# Inner membrane protein ALBINO3, chloroplastic (ALB3) in Arabidopsis thaliana

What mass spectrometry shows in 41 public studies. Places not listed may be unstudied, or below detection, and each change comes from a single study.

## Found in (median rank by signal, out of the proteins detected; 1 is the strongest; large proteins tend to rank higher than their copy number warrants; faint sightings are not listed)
whole plant	#1100 of 4500 (4 studies, 640 to 2200)
shoot	#1400 of 4400 (5 studies, 810 to 3600)
seedling (Arabidopsis thaliana with Actinacidiphila bryophytorum)	#1100 of 2400 (1 study)
seedling	#1600 of 4100 (14 studies, middle half 1400 to 2100)
leaf	#1300 of 2600 (7 studies, 500 to 1800)
seedling (Arabidopsis thaliana with Actinacidiphila cocklensis)	#1300 of 2400 (1 study)
rosette	#1900 of 4600 (2 studies, 1300 to 2500)
leaf epidermis (Arabidopsis thaliana with Fusarium graminearum)	#2000 of 3600 (1 study)

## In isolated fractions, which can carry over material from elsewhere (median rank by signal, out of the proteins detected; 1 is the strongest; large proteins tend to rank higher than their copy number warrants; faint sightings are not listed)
shoot, thylakoids	#190 of 2600 (1 study)
thylakoid, grana	#69 of 240 (1 study)
thylakoid, stroma lamellae	#110 of 410 (1 study)
chloroplasts	#340 of 3700 (1 study)
leaf, thylakoid membranes	#250 of 1100 (3 studies, 220 to 400)
leaf, chloroplasts	#330 of 1400 (1 study)

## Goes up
seeds of Arabidopsis thaliana accession Col-0 | imbibed (48 h) vs freshly harvested seeds, polysomal fraction | 16-fold (n=3)
whole seedlings of Arabidopsis thaliana Col-0 grown 3 days in the dark | 72 h white light vs 0 h (etiolated) | 2.8-fold (n=3)
whole seedlings of Arabidopsis thaliana Col-0 grown 3 days in the dark | 96 h white light vs 0 h (etiolated) | 2.8-fold (n=3)

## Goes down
seeds of Arabidopsis thaliana accession Cvi-0 vs seeds of Arabidopsis thaliana accession Col-0 | Cvi-0 vs Col-0, imbibed seeds, polysomal fraction | 6.8-fold (n=3)
3-day-old Arabidopsis thaliana seedlings | bpg2-2 mutant vs wild type | 3.2-fold (n=3)
3-day-old Arabidopsis thaliana seedlings | bpg2 mutant with heterozygous uS10c deletion vs wild type | 7.8-fold (n=3)
6-day-old Arabidopsis thaliana Col-0 seedlings | lincomycin vs untreated, in Col-0 | 7.7-fold (n=3)
6-day-old Arabidopsis thaliana gun1-102 mutant seedlings | lincomycin vs untreated, in gun1-102 mutant | 8.6-fold (n=3)
whole Arabidopsis thaliana plants | var1-1 mutant vs wild type, under cold stress at 12 °C | 1.6-fold (n=3)
Arabidopsis thaliana plants | carbon starvation vs control with carbon, in atg5 knockout | quantified only in atg5 control (n=4)

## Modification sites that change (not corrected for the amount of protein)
S424 phosphorylation (Q8LBP4): Arabidopsis thaliana suspension cell cultures | phosphite vs phosphate-starved | 6.5-fold lower (n=3)